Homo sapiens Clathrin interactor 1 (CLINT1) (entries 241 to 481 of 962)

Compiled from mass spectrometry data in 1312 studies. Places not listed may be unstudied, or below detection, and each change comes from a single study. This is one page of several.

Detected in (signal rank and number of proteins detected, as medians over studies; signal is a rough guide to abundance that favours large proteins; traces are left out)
* pancreatic stroma | no. 1200 of 5300 (1 study)
* cervical squamous cell carcinoma cells | no. 1300 of 6300 (1 study)
* HK-2 cells (Homo sapiens with Severe acute respiratory syndrome coronavirus 2) | no. 1000 of 4300 (1 study)
* pancreatic duct-like organoids | no. 1100 of 5200 (2 studies, 820 to 1500)
* AC16 cells | no. 1300 of 6500 (2 studies)
* EA.hy926 cells | no. 1400 of 7900 (2 studies, 1300 to 1600)
* pancreatic cancer cells | no. 1300 of 6300 (3 studies, 1100 to 1800)
* monocyte-derived macrophages | no. 1100 of 5000 (8 studies, middle half 930 to 1600)
* U251 cells | no. 1200 of 5400 (3 studies, 810 to 1400)
* SaOS-2 cells | no. 1200 of 5400 (2 studies, 910 to 1400)
* HFFF-TERT fibroblasts | no. 1300 of 6900 (2 studies, 1100 to 1500)
* peripheral blood leukocytes | no. 1000 of 4100 (1 study)
* pancreas | no. 1100 of 4500 (5 studies, 1000 to 2100)
* cancer-associated fibroblasts | no. 1300 of 6700 (2 studies, 1100 to 1500)
* bladder cancer cell lines | no. 1100 of 4900 (1 study)
* HEK293T cells | no. 1200 of 5200 (47 studies, middle half 890 to 1400)
* colon | no. 1100 of 4300 (8 studies, middle half 930 to 1400)
* SU-DIPGXIII cells | no. 820 of 2600 (1 study)
* leukemic stem/progenitor cells | no. 1400 of 7800 (1 study)
* urothelial tumoroids | no. 990 of 3800 (1 study)
* H460 cells | no. 1100 of 4800 (2 studies, 690 to 1500)
* Huh1 cells | no. 1200 of 5900 (2 studies, 1100 to 1300)
* MFM223 and MDA-MB-231 cells | no. 1300 of 6900 (1 study)
* iPSC-derived astrocytes (Homo sapiens with JC polyomavirus) | no. 1400 of 7600 (1 study)
* induced pluripotent stem cells | no. 1400 of 7200 (19 studies, middle half 1000 to 1600)
* trophectoderm-like cells | no. 1500 of 8600 (1 study)
* OV81.2 cells | no. 1400 of 7200 (1 study)
* LM3 cells | no. 1200 of 5300 (1 study)
* SK-N-BE(2) cells | no. 1300 of 6600 (2 studies, 1300 to 1400)
* SEM cells | no. 1500 of 8100 (1 study)
* MCF10A cells | no. 1100 of 4500 (10 studies, middle half 970 to 1500)
* SW620 cells | no. 1300 of 6700 (4 studies, 1200 to 1800)
* Kasumi-1 cells | no. 1100 of 4500 (3 studies, 930 to 1700)
* HFFF-TERT fibroblasts (Homo sapiens with Vaccinia virus) | no. 1400 of 6900 (2 studies, 1100 to 1600)
* NCI-H929 cells | no. 1500 of 8500 (1 study)
* HT-1080 cells | no. 1200 of 5000 (5 studies, 1100 to 1700)
* SW1710 cells | no. 830 of 2500 (1 study)
* RT-112 cells | no. 840 of 2600 (1 study)
* valve interstitial cells | no. 1400 of 7600 (1 study)
* T-REx-293 cells | no. 1400 of 7100 (2 studies, 1100 to 1700)
* liver spheroids | no. 1300 of 5900 (1 study)
* embryonic stem cells | no. 1400 of 7100 (6 studies, 620 to 1500)
* pluripotent stem cells | no. 1200 of 5600 (1 study)
* HMEC-1 cells | no. 960 of 3300 (1 study)
* NCI-H1650 cells | no. 960 of 3300 (1 study)
* THP-1 cells (Homo sapiens with Semliki Forest virus) | no. 1200 of 4900 (1 study)
* prefrontal cortex | no. 1500 of 8500 (1 study)
* Ishikawa cells | no. 1200 of 5400 (2 studies, 770 to 1700)
* HGEK-16 gingival keratinocytes (Homo sapiens with Aggregatibacter aphrophilus) | no. 960 of 3300 (1 study)
* SK-MEL-28 cells | no. 1400 of 7000 (2 studies, 800 to 2000)
* RKO cells | no. 1200 of 5200 (9 studies, middle half 1100 to 1400)
* low-grade serous ovarian carcinoma cell lines | no. 1200 of 5500 (1 study)
* GP2d cells | no. 1300 of 6200 (1 study)
* HCT116 cells | no. 1200 of 5300 (33 studies, middle half 1000 to 1300)
* MCF-7 cells | no. 1100 of 4600 (32 studies, middle half 900 to 1300)
* ARPE-19 cells | no. 1400 of 6600 (2 studies, 800 to 1900)
* esophagus | no. 880 of 2800 (6 studies, 660 to 1100)
* SiHa cells (Homo sapiens with Human papillomavirus type 16) | no. 1100 of 3900 (1 study)
* H1299 cells | no. 1400 of 7300 (3 studies, 1300 to 2100)
* pancreatic islets | no. 1200 of 4700 (3 studies, 960 to 1500)
* SK-OV-3 cells | no. 1100 of 3900 (5 studies, 610 to 1800)
* HGEK-16 gingival keratinocytes (Homo sapiens with Aggregatibacter aphrophilus with Aggregatibacter actinomycetemcomitans) | no. 970 of 3300 (1 study)
* mesenchymal stem cells | no. 1200 of 4800 (4 studies, 730 to 3800)
* VCaP cells | no. 1300 of 6300 (2 studies, 1300 to 1400)
* Caki-1 cells | no. 980 of 3400 (1 study)
* NB4 cells | no. 1200 of 4900 (2 studies, 1000 to 1400)
* activated CD4+ T cells | no. 1000 of 3400 (1 study)
* HaCaT cells | no. 1100 of 3900 (7 studies, 880 to 1500)
* HCCLM3 cells | no. 1300 of 5800 (1 study)
* JJN-3 cells | no. 1600 of 8400 (1 study)
* iPSC-derived cardiomyocyte differentiation culture | no. 1100 of 4400 (1 study)
* 293T cells | no. 1200 of 5400 (2 studies, 910 to 1600)
* CD4+CCR6+ T cells | no. 1200 of 5000 (1 study)
* neutrophils | no. 940 of 3100 (4 studies, 830 to 1200)
* lymphoma cell lines | no. 1600 of 9100 (1 study)
* TEX cells | no. 1400 of 6800 (1 study)
* H226 cells | no. 960 of 3100 (1 study)
* colon organoids | no. 990 of 3300 (3 studies, 640 to 1100)
* MEG-01 cells | no. 1500 of 7300 (2 studies, 1200 to 1700)
* HGEK-16 gingival keratinocytes | no. 950 of 3100 (1 study)
* JeKo-1 cells | no. 1300 of 5500 (1 study)
* SK-N-BE(2) cells (Homo sapiens with Human alphaherpesvirus 3) | no. 1300 of 5600 (1 study)
* JHOC-5 cells | no. 1400 of 6900 (2 studies, 900 to 2000)
* HEK293 cells | no. 1300 of 5700 (50 studies, middle half 910 to 1600)
* IMR-90 cells | no. 1500 of 7500 (1 study)
* Ramos cells | no. 1200 of 4500 (5 studies, 610 to 1600)
* HEL cells | no. 1300 of 5500 (1 study)
* UPMM3 cells | no. 980 of 3200 (1 study)
* neuroblastoma cells | no. 1100 of 3800 (1 study)
* memory T cells | no. 1300 of 5500 (1 study)
* peripheral blood leukemia cells | no. 1300 of 5600 (3 studies, 1100 to 1400)
* mature monocyte-derived dendritic cells (Homo sapiens with human herpesvirus 1) | no. 1100 of 3800 (1 study)
* jejunal enterocytes | no. 1400 of 6200 (1 study)
* MNT-1 cells | no. 1300 of 5800 (2 studies, 1100 to 1600)
* HFF-1 cells | no. 1200 of 4700 (4 studies, 1100 to 2300)
* A549 cells (Homo sapiens with Influenza A virus) | no. 1500 of 7100 (4 studies, 1200 to 1800)
* pancreatic tumor | no. 1200 of 5100 (4 studies, 1000 to 1500)
* T24 cells | no. 1300 of 5700 (3 studies, 650 to 1300)
* ovarian tumor | no. 1500 of 7300 (3 studies, 1200 to 1600)
* melanoma | no. 1500 of 7300 (3 studies, 1100 to 2400)
* aortic endothelial cells | no. 1400 of 6100 (2 studies, 950 to 1800)
* exocrine pancreas | no. 1300 of 5800 (2 studies, 940 to 1700)
* mature monocyte-derived dendritic cells | no. 1100 of 3800 (1 study)
* endothelial colony forming cells | no. 1600 of 8300 (1 study)
* H1975 cells | no. 960 of 3000 (1 study)
* umbilical vein endothelial cells | no. 1300 of 5400 (5 studies, 690 to 1500)
* nasal secretions | no. 660 of 1400 (1 study)
* SQ20B cells | no. 1000 of 3200 (1 study)
* NCI-H1975 cells | no. 1300 of 5500 (2 studies, 1100 to 1500)
* PSN1 cells | no. 1700 of 8900 (1 study)
* HFFF-TERT fibroblasts (Homo sapiens with human cytomegalovirus) | no. 1300 of 5800 (1 study)
* MRC-5 cells | no. 1200 of 4700 (2 studies)
* HepAD38 cells | no. 1200 of 4400 (1 study)
* A375R cells | no. 1300 of 5600 (1 study)
* alveolar type 2 epithelial cells | no. 910 of 2600 (1 study)
* dermal microvascular endothelial cells | no. 1500 of 6700 (2 studies, 1200 to 1700)
* mammary xenograft tumor (Homo sapiens with Mus musculus) | no. 1600 of 8100 (1 study)
* meibomian gland carcinoma cells | no. 1100 of 3800 (1 study)
* HGEK-16 gingival keratinocytes (Homo sapiens with Aggregatibacter actinomycetemcomitans) | no. 1000 of 3300 (1 study)
* THP-1 cells | no. 1200 of 4400 (19 studies, middle half 910 to 1700)
* HUVEC | no. 1400 of 6000 (7 studies, 1000 to 2800)
* LX-2 cells | no. 1500 of 7300 (2 studies, 1400 to 1600)
* T47D cells | no. 1200 of 4300 (8 studies, middle half 860 to 1400)
* ovarian carcinoma | no. 1200 of 4400 (1 study)
* neural progenitor cells | no. 1500 of 7300 (3 studies, 1500 to 1600)
* neural stem cells | no. 1700 of 8400 (2 studies, 1600 to 1700)
* fibroblasts (Homo sapiens with Murine respirovirus) | no. 1600 of 7300 (1 study)
* K562 cells | no. 1400 of 5900 (23 studies, middle half 1100 to 1600)
* SW48 cells | no. 1100 of 3400 (1 study)
* NCH82 cells | no. 930 of 2600 (1 study)
* JSQ-3 cells | no. 1000 of 3300 (1 study)
* LS174T cells | no. 1300 of 4700 (2 studies, 1100 to 1400)
* 2-cell embryo | no. 1400 of 6100 (1 study)
* BT-474 cells | no. 1400 of 5800 (4 studies, 460 to 2500)
* mobilized peripheral blood CD34+ cells | no. 1700 of 8300 (1 study)
* N/TERT keratinocytes | no. 1300 of 4700 (1 study)
* NT2-D1 cells | no. 1300 of 4800 (1 study)
* KM12 cells | no. 1400 of 5500 (2 studies, 1100 to 1600)
* organotypic epidermis | no. 1500 of 6700 (1 study)
* DAOY cells | no. 1400 of 5900 (2 studies)
* colon cancer cells | no. 1400 of 6100 (1 study)
* UM-UC-3 cells | no. 1200 of 4100 (2 studies)
* HepG2 cells | no. 1400 of 5800 (21 studies, middle half 1200 to 2000)
* CD4+ T cells | no. 1600 of 7700 (3 studies, 1600 to 2900)
* colon mucosa | no. 1100 of 3700 (4 studies, 920 to 1200)
* bronchoalveolar lavage fluid | no. 710 of 1400 (2 studies, 370 to 1000)
* blood neutrophils | no. 1200 of 3800 (9 studies, middle half 1100 to 1500)
* H1688 cells | no. 870 of 2200 (1 study)
* T cells | no. 1100 of 3700 (7 studies, 100 to 1500)
* pancreatic ductal adenocarcinoma xenograft (Homo sapiens with Mus musculus) | no. 990 of 2800 (1 study)
* pluripotent stem cell-derived neurons | no. 1200 of 4100 (1 study)
* spleen | no. 1100 of 3200 (1 study)
* lung tumor | no. 1300 of 4700 (5 studies, 1000 to 1800)
* iPSC-derived cardiomyocytes | no. 1400 of 6000 (7 studies, 960 to 4200)
* BEAS-2B cells | no. 1300 of 5100 (2 studies, 1000 to 1700)
* MOLM-13 cells | no. 1400 of 5800 (3 studies, 890 to 1500)
* induced regulatory T cells | no. 1100 of 3500 (1 study)
* HAP1 cells | no. 1600 of 7000 (12 studies, middle half 1100 to 1800)
* lung | no. 1200 of 4000 (8 studies, middle half 990 to 1500)
* WM-266-4 cells | no. 940 of 2500 (1 study)
* NCI-H838 cells | no. 1100 of 3100 (1 study)
* AC16 cells (Homo sapiens with Severe acute respiratory syndrome coronavirus 2) | no. 1300 of 4400 (1 study)
* limbal epithelial stem cells | no. 1200 of 4100 (1 study)
* mammary epithelial and breast cancer cell lines | no. 1200 of 4300 (1 study)
* 92-1 cells | no. 1000 of 2900 (1 study)
* dermal lymphatic endothelial cells | no. 1300 of 4600 (1 study)
* LGG275 astrocytoma cells | no. 1400 of 5300 (1 study)
* MD55A3 cells | no. 1700 of 7700 (1 study)
* keratinocytes | no. 1200 of 4100 (6 studies, 660 to 1600)
* neuroepithelial stem cells | no. 1100 of 3200 (1 study)
* tonsil | no. 1400 of 5000 (1 study)
* ACHN cells | no. 1100 of 3400 (1 study)
* C1R cells | no. 910 of 2200 (1 study)
* bile duct | no. 1300 of 4600 (1 study)
* HFF-1 cells (Homo sapiens with Human betaherpesvirus 5) | no. 1400 of 5100 (1 study)
* U2OS cells | no. 1400 of 5000 (19 studies, middle half 1100 to 1600)
* colorectal adenoma | no. 1400 of 5200 (2 studies, 1300 to 1500)
* PEER cells | no. 1100 of 3400 (1 study)
* HCC38 cells | no. 600 of 960 (1 study)
* esophageal epithelium | no. 970 of 2500 (1 study)
* intestinal organoid monolayers (Homo sapiens with microbial community) | no. 1500 of 6300 (1 study)
* kidney endothelial cells | no. 1800 of 8500 (1 study)
* prostate cancer cells | no. 1600 of 7100 (3 studies, 690 to 2500)
* PC-3 and PC-3M cells | no. 1000 of 2600 (1 study)
* internal thoracic artery endothelial cells | no. 1100 of 3000 (1 study)
* HPAF-II cells | no. 1000 of 2700 (3 studies, 810 to 1100)
* AML cells | no. 1500 of 5800 (4 studies, 930 to 1900)
* BT-549 cells | no. 1500 of 5900 (4 studies, 570 to 1700)
* KM12L4a cells | no. 1500 of 5600 (1 study)
* MDA-MB-231 cells | no. 1300 of 4500 (37 studies, middle half 1100 to 1700)
* KBM-7 cells | no. 1700 of 7500 (1 study)
* dermal fibroblasts | no. 1400 of 5300 (10 studies, middle half 1300 to 2000)
* cancer cell lines | no. 1600 of 6900 (2 studies, 1200 to 2100)
* lentoid bodies | no. 1800 of 8700 (1 study)
* DKFZ-BT40 cells | no. 1500 of 5600 (1 study)
* HaCaT cells (Homo sapiens with Human alphaherpesvirus 1) | no. 1500 of 5800 (1 study)
* liver endothelial cells | no. 1800 of 8400 (1 study)
* hippocampal graft (Homo sapiens with Mus musculus) | no. 1700 of 7600 (1 study)
* cardiac endothelial cells | no. 1800 of 8400 (1 study)
* HSB-2 cells | no. 1100 of 3300 (1 study)
* HFFF2 cells (Homo sapiens with Human betaherpesvirus 5) | no. 1600 of 6800 (1 study)
* 143B cells | no. 1300 of 4500 (1 study)
* midbrain organoids | no. 1300 of 4400 (2 studies, 1100 to 1500)
* skull | no. 1300 of 4200 (2 studies, 1200 to 1300)
* OMM2.5 cells | no. 1100 of 3400 (1 study)
* testis | no. 1500 of 5700 (1 study)
* HMy2.C1R cells | no. 1800 of 7700 (1 study)
* A2780 cells | no. 1600 of 6100 (4 studies, 890 to 2800)
* MOLT-4 cells | no. 1500 of 5600 (2 studies, 1200 to 1800)
* P12-ICHIKAWA cells | no. 1200 of 3300 (1 study)
* A431 cells | no. 1600 of 6200 (4 studies, 1300 to 2200)
* Panc 10.05 cells | no. 1500 of 5500 (1 study)
* DKFZ-BT66 cells | no. 1500 of 5700 (1 study)
* GSC456 glioblastoma stem cells | no. 1700 of 7000 (1 study)
* CCRF-CEM cells | no. 1200 of 3600 (1 study)
* blood outgrowth endothelial cells | no. 1800 of 8300 (1 study)
* hematopoietic stem cells | no. 1200 of 3500 (1 study)
* RMG-1 cells | no. 1000 of 2500 (1 study)
* WaGa cells (Homo sapiens with Merkel cell polyomavirus) | no. 1300 of 4200 (1 study)
* myoblasts (Homo sapiens with Zika virus) | no. 1200 of 3300 (1 study)
* iPS cells | no. 1200 of 3400 (5 studies, 880 to 1200)
* fibroblasts | no. 1500 of 5700 (6 studies, 1200 to 1800)
* microglia | no. 1700 of 7200 (1 study)
* SW1463 cells | no. 1900 of 8600 (1 study)
* NCI-H2030 cells | no. 1600 of 6500 (2 studies, 1300 to 1900)
* BE(2)-C cells | no. 1500 of 5400 (2 studies, 1300 to 1700)
* duodenum | no. 700 of 1200 (1 study)
* Capan-2 cells | no. 1000 of 2400 (3 studies, 890 to 1400)
* kidney | no. 1100 of 3100 (8 studies, middle half 850 to 1400)
* mesangial cells | no. 1700 of 6800 (1 study)
* NUGC cells | no. 970 of 2200 (1 study)
* coronary artery smooth muscle cells | no. 1200 of 3600 (2 studies, 1200 to 1300)
* intestinal epithelial cell monolayers | no. 1500 of 5500 (1 study)
* peripheral blood AML blasts | no. 1500 of 5500 (1 study)
* SCC61 cells | no. 1200 of 3300 (1 study)
* hepatocytes | no. 1300 of 4100 (7 studies, 1100 to 1600)
* SGBS preadipocytes | no. 1100 of 2600 (1 study)
* lung microvascular endothelial cells | no. 1400 of 4600 (1 study)
* lung endothelial cells | no. 1900 of 8500 (1 study)
* MOLT-16 cells | no. 1200 of 3400 (1 study)
* granulosa cells | no. 1300 of 4000 (4 studies, 1000 to 1800)